**Whole-cell proteome of human HCT116 colorectal carcinoma cells [1-370 of 6667]**

Untreated parental HCT116 cells, a human colorectal carcinoma line, were lysed whole and their proteins quantified. In this work they were the ARID1A-proficient counterpart to an ARID1A knockout derivative. ARID1A belongs to the BAF chromatin remodelling complex, and its loss was studied for its effect on sensitivity to G-quadruplex ligands such as pyridostatin.

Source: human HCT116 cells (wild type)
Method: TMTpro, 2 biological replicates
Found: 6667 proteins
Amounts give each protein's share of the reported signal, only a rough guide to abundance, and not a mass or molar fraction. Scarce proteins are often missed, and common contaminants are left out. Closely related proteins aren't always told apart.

60 kDa heat shock protein, mitochondrial (HSPD1): 8100 ppm; DNA-dependent protein kinase catalytic subunit (PRKDC): 4400 ppm; Elongation factor 2 (EEF2): 3600 ppm; Plectin (PLEC): 3400 ppm; Neuroblast differentiation-associated protein AHNAK (AHNAK): 3400 ppm; Ezrin (EZR): 3300 ppm; Pyruvate kinase PKM (PKM): 3200 ppm; Cytoplasmic dynein 1 heavy chain 1 (DYNC1H1): 3200 ppm; Glyceraldehyde-3-phosphate dehydrogenase (GAPDH): 3100 ppm; Endoplasmic reticulum chaperone BiP (HSPA5): 3000 ppm; Fatty acid synthase (FASN): 3000 ppm; Nucleolin (NCL): 2900 ppm; Leucine-rich PPR motif-containing protein, mitochondrial (LRPPRC): 2500 ppm; Myosin-9 (MYH9): 2400 ppm; Peptidyl-prolyl cis-trans isomerase A (PPIA): 2300 ppm.
Protein disulfide-isomerase (P4HB): 2200 ppm; X-ray repair cross-complementing protein 6 (XRCC6): 2200 ppm; Heat shock cognate 71 kDa protein (HSPA8): 2200 ppm; Glycogen phosphorylase, liver form (PYGL): 2200 ppm; Stalled ribosome sensor GCN1 (GCN1): 2200 ppm; Proliferation marker protein Ki-67 (MKI67): 2100 ppm; Endoplasmin (HSP90B1): 2100 ppm; T-complex protein 1 subunit epsilon (CCT5): 2100 ppm; Alpha-enolase (ENO1): 2000 ppm; A-kinase anchor protein 12 (AKAP12): 2000 ppm; Nucleophosmin (NPM1): 1800 ppm; Histone H4 (H4C1): 1800 ppm; Clathrin heavy chain 1 (CLTC): 1800 ppm; Annexin A1 (ANXA1): 1800 ppm; L-lactate dehydrogenase B chain (LDHB): 1800 ppm.
T-complex protein 1 subunit beta (CCT2): 1800 ppm; Large ribosomal subunit protein uL10 (RPLP0): 1700 ppm; Desmoplakin (DSP): 1700 ppm; Microtubule-associated protein 4 (MAP4): 1700 ppm; Protein disulfide-isomerase A4 (PDIA4): 1700 ppm; Myoferlin (MYOF): 1700 ppm; 14-3-3 protein zeta/delta (YWHAZ): 1700 ppm; T-complex protein 1 subunit eta (CCT7): 1700 ppm; U5 small nuclear ribonucleoprotein 200 kDa helicase (SNRNP200): 1700 ppm; Stress-induced-phosphoprotein 1 (STIP1): 1600 ppm; Heat shock protein HSP 90-alpha (HSP90AA1): 1600 ppm; T-complex protein 1 subunit theta (CCT8): 1600 ppm; Filamin-A (FLNA): 1600 ppm; Fructose-bisphosphate aldolase A (ALDOA): 1600 ppm; Phosphoglycerate kinase 1 (PGK1): 1600 ppm.
T-complex protein 1 subunit alpha (TCP1): 1500 ppm; X-ray repair cross-complementing protein 5 (XRCC5): 1500 ppm; Actin, cytoplasmic 1 (ACTB): 1500 ppm; Annexin A2 (ANXA2): 1500 ppm; L-lactate dehydrogenase A chain (LDHA): 1500 ppm; Vinculin (VCL): 1500 ppm; Spectrin alpha chain, non-erythrocytic 1 (SPTAN1): 1500 ppm; Peroxiredoxin-1 (PRDX1): 1500 ppm; Alpha-actinin-4 (ACTN4): 1500 ppm; Poly [ADP-ribose] polymerase 1 (PARP1): 1500 ppm; ATP synthase F(1) complex subunit alpha, mitochondrial (ATP5F1A): 1500 ppm; Profilin-1 (PFN1): 1400 ppm; Heat shock 70 kDa protein 4 (HSPA4): 1400 ppm; Ras GTPase-activating-like protein IQGAP1 (IQGAP1): 1400 ppm; Heterogeneous nuclear ribonucleoprotein U (HNRNPU): 1400 ppm.
Nucleoprotein TPR (TPR): 1400 ppm; FACT complex subunit SPT16 (SUPT16H): 1400 ppm; Stress-70 protein, mitochondrial (HSPA9): 1400 ppm; Pre-mRNA-processing-splicing factor 8 (PRPF8): 1400 ppm; Protein RRP5 homolog (PDCD11): 1400 ppm; Malate dehydrogenase, mitochondrial (MDH2): 1400 ppm; Heat shock protein HSP 90-beta (HSP90AB1): 1400 ppm; Asparagine synthetase [glutamine-hydrolyzing] (ASNS): 1300 ppm; Large ribosomal subunit protein uL4 (RPL4): 1300 ppm; Prelamin-A/C (LMNA): 1300 ppm; Small ribosomal subunit protein uS3 (RPS3): 1300 ppm; T-complex protein 1 subunit gamma (CCT3): 1300 ppm; Nucleolar RNA helicase 2 (DDX21): 1300 ppm; Bifunctional glutamate/proline--tRNA ligase (EPRS1): 1300 ppm; T-complex protein 1 subunit zeta (CCT6A): 1300 ppm.
ATP-citrate synthase (ACLY): 1300 ppm; T-complex protein 1 subunit delta (CCT4): 1300 ppm; Small ribosomal subunit protein uS5 (RPS2): 1300 ppm; Ubiquitin-like modifier-activating enzyme 1 (UBA1): 1300 ppm; Filamin-B (FLNB): 1300 ppm; Elongation factor 1-alpha 1 (EEF1A1): 1300 ppm; Glucose-6-phosphate isomerase (GPI): 1300 ppm; HEAT repeat-containing protein 1 (HEATR1): 1300 ppm; Eukaryotic translation initiation factor 3 subunit A (EIF3A): 1200 ppm; Cytoskeleton-associated protein 5 (CKAP5): 1200 ppm; Importin-5 (IPO5): 1200 ppm; Heterogeneous nuclear ribonucleoprotein Q (SYNCRIP): 1200 ppm; Valine--tRNA ligase (VARS1): 1200 ppm; E3 SUMO-protein ligase RanBP2 (RANBP2): 1200 ppm; Peptidyl-prolyl cis-trans isomerase FKBP4 (FKBP4): 1200 ppm.
Midasin (MDN1): 1200 ppm; Talin-1 (TLN1): 1200 ppm; Heterogeneous nuclear ribonucleoproteins C1/C2 (HNRNPC): 1200 ppm; Puromycin-sensitive aminopeptidase (NPEPPS): 1200 ppm; Annexin A3 (ANXA3): 1100 ppm; Creatine kinase B-type (CKB): 1100 ppm; Proliferation-associated protein 2G4 (PA2G4): 1100 ppm; Heterogeneous nuclear ribonucleoprotein K (HNRNPK): 1100 ppm; Elongation factor 1-gamma (EEF1G): 1100 ppm; Trifunctional purine biosynthetic protein adenosine-3 (GART): 1100 ppm; 14-3-3 protein epsilon (YWHAE): 1100 ppm; Transitional endoplasmic reticulum ATPase (VCP): 1100 ppm; Protein diaphanous homolog 1 (DIAPH1): 1100 ppm; Alanine--tRNA ligase, cytoplasmic (AARS1): 1100 ppm; Multifunctional protein CAD (CAD): 1100 ppm.
Isoleucine--tRNA ligase, cytoplasmic (IARS1): 1100 ppm; Elongation factor Tu, mitochondrial (TUFM): 1100 ppm; Leucine--tRNA ligase, cytoplasmic (LARS1): 1100 ppm; ATP-dependent RNA helicase A (DHX9): 1100 ppm; Importin subunit beta-1 (KPNB1): 1100 ppm; Protein arginine N-methyltransferase 1 (PRMT1): 1100 ppm; Transketolase (TKT): 1000 ppm; Tyrosine--tRNA ligase, cytoplasmic (YARS1): 1000 ppm; Adenosylhomocysteinase (AHCY): 1000 ppm; Thioredoxin (TXN): 1000 ppm; Small ribosomal subunit protein eS4, X isoform (RPS4X): 1000 ppm; Bifunctional phosphoribosylaminoimidazole carboxylase/phosphoribosylaminoimidazole succinocarboxamide synthetase (PAICS): 1000 ppm; DNA replication licensing factor MCM4 (MCM4): 1000 ppm; DNA topoisomerase 1 (TOP1): 1000 ppm; 116 kDa U5 small nuclear ribonucleoprotein component (EFTUD2): 1000 ppm.
Phosphoserine aminotransferase (PSAT1): 1000 ppm; ATP synthase F(1) complex subunit beta, mitochondrial (ATP5F1B): 1000 ppm; Cullin-associated NEDD8-dissociated protein 1 (CAND1): 990 ppm; E3 ubiquitin-protein ligase UBR4 (UBR4): 990 ppm; Thioredoxin-dependent peroxide reductase, mitochondrial (PRDX3): 980 ppm; Myb-binding protein 1A (MYBBP1A): 980 ppm; DNA damage-binding protein 1 (DDB1): 980 ppm; Eukaryotic translation initiation factor 5B (EIF5B): 980 ppm; Splicing factor 3B subunit 1 (SF3B1): 970 ppm; Prohibitin 1 (PHB1): 970 ppm; Eukaryotic translation initiation factor 4 gamma 1 (EIF4G1): 970 ppm; ATP-binding cassette sub-family E member 1 (ABCE1): 960 ppm; Exportin-1 (XPO1): 950 ppm; Large ribosomal subunit protein uL30 (RPL7): 950 ppm; Inosine-5'-monophosphate dehydrogenase 2 (IMPDH2): 940 ppm.
Heterogeneous nuclear ribonucleoprotein M (HNRNPM): 940 ppm; RuvB-like 1 (RUVBL1): 940 ppm; Large ribosomal subunit protein uL23 (RPL23A): 940 ppm; Transferrin receptor protein 1 (TFRC): 940 ppm; Large ribosomal subunit protein P2 (RPLP2): 930 ppm; Ubiquitin carboxyl-terminal hydrolase 7 (USP7): 930 ppm; GMP synthase [glutamine-hydrolyzing] (GMPS): 930 ppm; Glycine--tRNA ligase (GARS1): 930 ppm; C-1-tetrahydrofolate synthase, cytoplasmic (MTHFD1): 930 ppm; Small ribosomal subunit protein eS1 (RPS3A): 920 ppm; Threonine--tRNA ligase 1, cytoplasmic (TARS1): 920 ppm; Glutathione S-transferase P (GSTP1): 920 ppm; Nesprin-2 (SYNE2): 920 ppm; Large ribosomal subunit protein eL8 (RPL7A): 910 ppm; SERPINE1 mRNA-binding protein 1 (SERBP1): 910 ppm.
Exportin-2 (CSE1L): 910 ppm; Nucleolar and coiled-body phosphoprotein 1 (NOLC1): 900 ppm; Cofilin-1 (CFL1): 890 ppm; Nuclear mitotic apparatus protein 1 (NUMA1): 890 ppm; Transcription intermediary factor 1-beta (TRIM28): 880 ppm; Eukaryotic translation initiation factor 4 gamma 2 (EIF4G2): 880 ppm; Sarcoplasmic/endoplasmic reticulum calcium ATPase 2 (ATP2A2): 880 ppm; Lamin-B1 (LMNB1): 880 ppm; Non-selective voltage-gated ion channel VDAC2 (VDAC2): 880 ppm; Small ribosomal subunit protein eS7 (RPS7): 870 ppm; Inositol 1,4,5-trisphosphate-gated calcium channel ITPR3 (ITPR3): 870 ppm; Spectrin beta chain, non-erythrocytic 1 (SPTBN1): 870 ppm; RNA cytidine acetyltransferase (NAT10): 870 ppm; Splicing factor 3B subunit 3 (SF3B3): 870 ppm; Programmed cell death 6-interacting protein (PDCD6IP): 860 ppm.
Vigilin (HDLBP): 860 ppm; 26S proteasome non-ATPase regulatory subunit 2 (PSMD2): 860 ppm; Retinaldehyde dehydrogenase 3 (ALDH1A3): 850 ppm; Leukotriene A-4 hydrolase (LTA4H): 840 ppm; Small ribosomal subunit protein eS6 (RPS6): 840 ppm; Junction plakoglobin (JUP): 840 ppm; Dolichyl-diphosphooligosaccharide--protein glycosyltransferase subunit 1 (RPN1): 840 ppm; Long-chain-fatty-acid--CoA ligase 5 (ACSL5): 840 ppm; Coatomer subunit alpha (COPA): 840 ppm; 10 kDa heat shock protein, mitochondrial (HSPE1): 830 ppm; Peroxiredoxin-6 (PRDX6): 830 ppm; Calreticulin (CALR): 830 ppm; Signal recognition particle receptor subunit alpha (SRPRA): 830 ppm; Large ribosomal subunit protein uL3 (RPL3): 830 ppm; Protein disulfide-isomerase A3 (PDIA3): 830 ppm.
Exosome RNA helicase MTR4 (MTREX): 820 ppm; Lipopolysaccharide-responsive and beige-like anchor protein (LRBA): 820 ppm; DNA-directed RNA polymerase II subunit RPB1 (POLR2A): 820 ppm; RuvB-like 2 (RUVBL2): 820 ppm; Splicing factor 3B subunit 2 (SF3B2): 820 ppm; Proliferating cell nuclear antigen (PCNA): 820 ppm; MICOS complex subunit MIC60 (IMMT): 820 ppm; Guanine nucleotide-binding protein-like 3 (GNL3): 810 ppm; GTP-binding protein 4 (GTPBP4): 810 ppm; AP-3 complex subunit beta-1 (AP3B1): 810 ppm; 26S proteasome regulatory subunit 7 (PSMC2): 810 ppm; Catenin alpha-1 (CTNNA1): 800 ppm; Structural maintenance of chromosomes protein 1A (SMC1A): 800 ppm; Small ribosomal subunit protein eS19 (RPS19): 800 ppm; Probable ATP-dependent RNA helicase DDX46 (DDX46): 800 ppm.
Proteasome adapter and scaffold protein ECM29 (ECPAS): 800 ppm; Hypoxia up-regulated protein 1 (HYOU1): 800 ppm; ATP-dependent RNA helicase DHX15 (DHX15): 790 ppm; Large ribosomal subunit protein uL14 (RPL23): 790 ppm; ATP-dependent 6-phosphofructokinase, platelet type (PFKP): 790 ppm; Large ribosomal subunit protein uL22 (RPL17): 790 ppm; Annexin A5 (ANXA5): 790 ppm; Double-stranded RNA-specific adenosine deaminase (ADAR): 780 ppm; Interleukin enhancer-binding factor 3 (ILF3): 780 ppm; FACT complex subunit SSRP1 (SSRP1): 780 ppm; Fascin (FSCN1): 780 ppm; Adenylyl cyclase-associated protein 1 (CAP1): 770 ppm; Insulin-like growth factor 2 mRNA-binding protein 3 (IGF2BP3): 770 ppm; Heat shock protein 75 kDa, mitochondrial (TRAP1): 770 ppm; Non-selective voltage-gated ion channel VDAC1 (VDAC1): 760 ppm.
Exportin-5 (XPO5): 760 ppm; Nuclear pore complex protein Nup155 (NUP155): 760 ppm; Ribonucleoside-diphosphate reductase large subunit (RRM1): 750 ppm; Coatomer subunit beta (COPB1): 750 ppm; Ribosome-binding protein 1 (RRBP1): 750 ppm; Neutral alpha-glucosidase AB (GANAB): 750 ppm; Large ribosomal subunit protein uL13 (RPL13A): 750 ppm; Arginine--tRNA ligase, cytoplasmic (RARS1): 750 ppm; Insulin-degrading enzyme (IDE): 750 ppm; Small ribosomal subunit protein RACK1 (RACK1): 740 ppm; Vesicle-fusing ATPase (NSF): 740 ppm; Septin-9 (SEPTIN9): 740 ppm; Nuclear pore complex protein Nup93 (NUP93): 740 ppm; Malate dehydrogenase, cytoplasmic (MDH1): 740 ppm; Lupus La protein (SSB): 740 ppm.
Symplekin (SYMPK): 740 ppm; Kinectin (KTN1): 730 ppm; Heterogeneous nuclear ribonucleoprotein R (HNRNPR): 730 ppm; Calpain-1 catalytic subunit (CAPN1): 730 ppm; Small ribosomal subunit protein eS25 (RPS25): 730 ppm; Amino acid transporter heavy chain SLC3A2 (SLC3A2): 730 ppm; General transcription factor II-I (GTF2I): 730 ppm; Calnexin (CANX): 720 ppm; ATP-dependent RNA helicase DDX18 (DDX18): 720 ppm; DNA replication licensing factor MCM3 (MCM3): 720 ppm; Heat shock 70 kDa protein 1B (HSPA1B): 720 ppm; 26S proteasome non-ATPase regulatory subunit 1 (PSMD1): 710 ppm; Phenylalanine--tRNA ligase beta subunit (FARSB): 710 ppm; Cysteine--tRNA ligase, cytoplasmic (CARS1): 710 ppm; DNA replication licensing factor MCM2 (MCM2): 710 ppm.
Small ribosomal subunit protein eS17 (RPS17): 710 ppm; Keratin, type II cytoskeletal 8 (KRT8): 710 ppm; Treacle protein (TCOF1): 710 ppm; Eukaryotic translation initiation factor 3 subunit B (EIF3B): 700 ppm; Nuclear pore membrane glycoprotein 210 (NUP210): 700 ppm; Interleukin enhancer-binding factor 2 (ILF2): 700 ppm; Adenylate kinase 2, mitochondrial (AK2): 700 ppm; Nuclear pore complex protein Nup98-Nup96 (NUP98): 690 ppm; Major vault protein (MVP): 690 ppm; Lamin-B2 (LMNB2): 690 ppm; Acylamino-acid-releasing enzyme (APEH): 690 ppm; 26S proteasome non-ATPase regulatory subunit 13 (PSMD13): 690 ppm; Bifunctional purine biosynthesis protein ATIC (ATIC): 690 ppm; Sister chromatid cohesion protein PDS5 homolog A (PDS5A): 690 ppm; WD repeat-containing protein 1 (WDR1): 690 ppm.
Small ribosomal subunit protein eS10 (RPS10): 690 ppm; Nuclear migration protein nudC (NUDC): 690 ppm; ATP-dependent 6-phosphofructokinase, muscle type (PFKM): 690 ppm; 1-phosphatidylinositol 4,5-bisphosphate phosphodiesterase beta-3 (PLCB3): 680 ppm; ATP-dependent RNA helicase DDX3X (DDX3X): 680 ppm; Glyoxalase domain-containing protein 4 (GLOD4): 680 ppm; LIM domain and actin-binding protein 1 (LIMA1): 680 ppm; Nucleolar complex protein 3 homolog (NOC3L): 680 ppm; ATP synthase peripheral stalk subunit d, mitochondrial (ATP5PD): 680 ppm; Staphylococcal nuclease domain-containing protein 1 (SND1): 680 ppm; Desmoglein-2 (DSG2): 670 ppm; U3 small nucleolar RNA-associated protein 14 homolog A (UTP14A): 670 ppm; RRP12-like protein (RRP12): 670 ppm; Nuclear pore complex protein Nup205 (NUP205): 670 ppm; Peptidyl-prolyl cis-trans isomerase D (PPID): 670 ppm.
Large ribosomal subunit protein uL18 (RPL5): 670 ppm; Complement component 1 Q subcomponent-binding protein, mitochondrial (C1QBP): 670 ppm; DNA mismatch repair protein Msh6 (MSH6): 670 ppm; Structural maintenance of chromosomes flexible hinge domain-containing protein 1 (SMCHD1): 660 ppm; Obg-like ATPase 1 (OLA1): 660 ppm; ATP-dependent RNA helicase DDX1 (DDX1): 660 ppm; Aspartyl/asparaginyl beta-hydroxylase (ASPH): 650 ppm; Unconventional myosin-VI (MYO6): 650 ppm; 6-phosphogluconate dehydrogenase, decarboxylating (PGD): 650 ppm; 26S proteasome non-ATPase regulatory subunit 11 (PSMD11): 650 ppm; Heat shock 70 kDa protein 4L (HSPA4L): 640 ppm; CCR4-NOT transcription complex subunit 1 (CNOT1): 640 ppm; Amidophosphoribosyltransferase (PPAT): 640 ppm; DNA replication licensing factor MCM6 (MCM6): 640 ppm; Polypyrimidine tract-binding protein 1 (PTBP1): 640 ppm.
ATP synthase F(1) complex subunit gamma, mitochondrial (ATP5F1C): 640 ppm; Eukaryotic peptide chain release factor subunit 1 (ETF1): 640 ppm; WD repeat-containing protein 3 (WDR3): 640 ppm; Acetyl-CoA carboxylase 1 (ACACA): 640 ppm; Small ribosomal subunit protein uS4 (RPS9): 630 ppm; Small subunit processome component 20 homolog (UTP20): 630 ppm; Myosin-10 (MYH10): 630 ppm; Tubulin beta chain (TUBB): 630 ppm; 26S proteasome regulatory subunit 6A (PSMC3): 630 ppm; Periplakin (PPL): 630 ppm; Structural maintenance of chromosomes protein 3 (SMC3): 630 ppm; Structural maintenance of chromosomes protein 4 (SMC4): 630 ppm; Proteasome activator complex subunit 1 (PSME1): 630 ppm; Poly(A) polymerase alpha (PAPOLA): 620 ppm; Ribosomal L1 domain-containing protein 1 (RSL1D1): 620 ppm.
Heat shock protein 105 kDa (HSPH1): 620 ppm; Kinesin-1 heavy chain (KIF5B): 620 ppm; Testin (TES): 610 ppm; Nucleolar protein 56 (NOP56): 610 ppm; Large ribosomal subunit protein eL28 (RPL28): 610 ppm; Nicotinamide phosphoribosyltransferase (NAMPT): 610 ppm; N-alpha-acetyltransferase 15, NatA auxiliary subunit (NAA15): 610 ppm; Ubiquitin-like modifier-activating enzyme 6 (UBA6): 610 ppm; Ephrin type-A receptor 2 (EPHA2): 600 ppm; Eukaryotic translation initiation factor 3 subunit C (EIF3C): 600 ppm; Perilipin-3 (PLIN3): 600 ppm; Eukaryotic translation initiation factor 3 subunit L (EIF3L): 600 ppm; Sodium/potassium-transporting ATPase subunit alpha-1 (ATP1A1): 600 ppm; Chromodomain-helicase-DNA-binding protein 4 (CHD4): 600 ppm; Moesin (MSN): 600 ppm.
Interferon-induced, double-stranded RNA-activated protein kinase (EIF2AK2): 590 ppm; Lon protease homolog, mitochondrial (LONP1): 590 ppm; Aspartate aminotransferase, cytoplasmic (GOT1): 590 ppm; RNA-binding protein 28 (RBM28): 590 ppm; Nuclear pore complex protein Nup133 (NUP133): 590 ppm; Heterogeneous nuclear ribonucleoproteins A2/B1 (HNRNPA2B1): 590 ppm; Prohibitin-2 (PHB2): 590 ppm; Cell cycle and apoptosis regulator protein 2 (CCAR2): 590 ppm; Apoptosis inhibitor 5 (API5): 590 ppm; RNA-binding protein RO60 (RO60): 590 ppm; Stathmin (STMN1): 580 ppm; Palmitoyl-protein thioesterase ABHD10, mitochondrial (ABHD10): 580 ppm; Large ribosomal subunit protein uL1 (RPL10A): 580 ppm; Microtubule-actin cross-linking factor 1, isoforms 1/2/3/4/5 (MACF1): 580 ppm; Cell division control protein 42 homolog (CDC42): 580 ppm.
Protein ITPRID2 (ITPRID2): 580 ppm; Isoleucine--tRNA ligase, mitochondrial (IARS2): 580 ppm; Protein RCC2 (RCC2): 580 ppm; Structural maintenance of chromosomes protein 2 (SMC2): 580 ppm; Nuclear protein localization protein 4 homolog (NPLOC4): 580 ppm; Small ribosomal subunit protein uS15 (RPS13): 580 ppm; Chloride intracellular channel protein 1 (CLIC1): 580 ppm; Large ribosomal subunit protein eL18 (RPL18): 580 ppm; Annexin A6 (ANXA6): 580 ppm; Exosome complex exonuclease RRP44 (DIS3): 580 ppm; Elongation factor 1-beta (EEF1B2): 570 ppm; Host cell factor 1 (HCFC1): 570 ppm; Small ribosomal subunit protein uS9 (RPS16): 570 ppm; Solute carrier family 25 member 3 (SLC25A3): 570 ppm; Large ribosomal subunit protein uL5 (RPL11): 570 ppm.
Prolyl endopeptidase (PREP): 570 ppm; eIF5-mimic protein 2 (BZW1): 570 ppm; S-methyl-5'-thioadenosine phosphorylase (MTAP): 560 ppm; Small ribosomal subunit protein uS2 (RPSA): 560 ppm; Mitochondrial proton/calcium exchanger protein (LETM1): 560 ppm; Band 4.1-like protein 2 (EPB41L2): 560 ppm; PC4 and SFRS1-interacting protein (PSIP1): 560 ppm; DNA replication licensing factor MCM5 (MCM5): 560 ppm; Ran GTPase-activating protein 1 (RANGAP1): 560 ppm; Keratin, type I cytoskeletal 18 (KRT18): 560 ppm; Eukaryotic translation initiation factor 5A-1 (EIF5A): 550 ppm; Transaldolase (TALDO1): 550 ppm; Importin-7 (IPO7): 550 ppm; Dolichyl-diphosphooligosaccharide--protein glycosyltransferase subunit 2 (RPN2): 550 ppm; 5'-3' exoribonuclease 2 (XRN2): 550 ppm.
Cold shock domain-containing protein E1 (CSDE1): 550 ppm; Protein FAM3C (FAM3C): 550 ppm; Eukaryotic translation initiation factor 3 subunit D (EIF3D): 550 ppm; Nucleolar complex protein 2 homolog (NOC2L): 550 ppm; WD repeat-containing protein 36 (WDR36): 550 ppm; Large ribosomal subunit protein uL16 (RPL10): 550 ppm; RNA-binding protein FXR1 (FXR1): 550 ppm; Heterochromatin protein 1-binding protein 3 (HP1BP3): 540 ppm; Heterogeneous nuclear ribonucleoprotein U-like protein 2 (HNRNPUL2): 540 ppm; Serine hydroxymethyltransferase, mitochondrial (SHMT2): 540 ppm.

The mitochondrial chaperonin HSPD1 leads the list, and the cytosolic chaperonin subunits CCT2, CCT5, CCT7, CCT8 and TCP1 are also high. The proliferation marker Ki-67 and the DNA-PK catalytic subunit with Ku70/Ku80 are prominent, in keeping with a fast-dividing line. Ezrin and desmoplakin reflect its epithelial character.